Title: Mtmr6, Phosphatidylinositol-3,5-bisphosphate 3-phosphatase MTMR6 in Rattus norvegicus

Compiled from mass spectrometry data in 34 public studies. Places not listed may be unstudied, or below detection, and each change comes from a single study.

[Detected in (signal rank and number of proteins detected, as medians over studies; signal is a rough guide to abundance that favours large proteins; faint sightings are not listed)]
- spermatids: #1300 of 4200 (1 study)
- neurointermediate lobe of pituitary: #1800 of 7400 (2 studies, 1400 to 2200)
- lateral septum: #1300 of 3800 (1 study)
- spermatocytes: #1400 of 4300 (1 study)
- medial prefrontal cortex: #1900 of 4500 (1 study)
- hippocampus: #2500 of 6800 (4 studies, 2300 to 3000)
- spinal cord: #2400 of 6200 (3 studies, 1100 to 4200)
- NR8383 cells: #2500 of 6000 (1 study)
- heart: #2600 of 6500 (2 studies, 2000 to 3300)
- trigeminal ganglion: #2400 of 4800 (1 study)
- testis: #1800 of 2900 (3 studies, 1700 to 2500)
- frontal cortex: #2600 of 5800 (2 studies, 2300 to 3000)
- medial amygdala: #2400 of 4500 (1 study)
- nucleus accumbens: #2800 of 5900 (2 studies, 2100 to 3500)
- INS-1E cells: #3700 of 10000 (1 study)
- cultured neuronal cells: #3000 of 6300 (1 study)
- PC12 cells: #2300 of 3600 (3 studies, 880 to 2400)
- lung: #3400 of 7600 (2 studies, 3400 to 3500)
- prostate: #2500 of 3900 (1 study)
- cerebellar white matter: #3200 of 4900 (1 study)
- cerebellum molecular layer: #3300 of 5100 (1 study)
- primitive heart tube: #4000 of 7100 (1 study)
- kidney tubules: #3700 of 5900 (1 study)
- kidney: #4400 of 7600 (2 studies, 4100 to 4700)
- glomerulus: #4100 of 6200 (1 study)
- heart primordium: #4500 of 7200 (1 study)
- bone marrow mesenchymal stromal cells: #4800 of 7300 (1 study)

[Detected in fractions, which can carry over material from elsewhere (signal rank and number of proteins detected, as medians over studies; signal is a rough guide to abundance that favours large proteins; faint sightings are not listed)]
- INS-1E cells, cytoplasm: #1800 of 6800 (1 study)

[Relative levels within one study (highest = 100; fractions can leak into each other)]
- fractions of INS-1E cells: cytoplasm 100, whole 36, nucleus 10, membranes 7

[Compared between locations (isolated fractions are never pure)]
- cytoplasm vs total lysate, in Rattus norvegicus INS-1E cells: 2.1-fold higher (n=3)
- membrane fraction vs total lysate, in Rattus norvegicus INS-1E cells: 6.6-fold lower (n=3)
- nucleus vs total lysate, in Rattus norvegicus INS-1E cells: 3.9-fold lower (n=3)
- testis vs kidney, in Rattus norvegicus: 2.4-fold higher (n=4)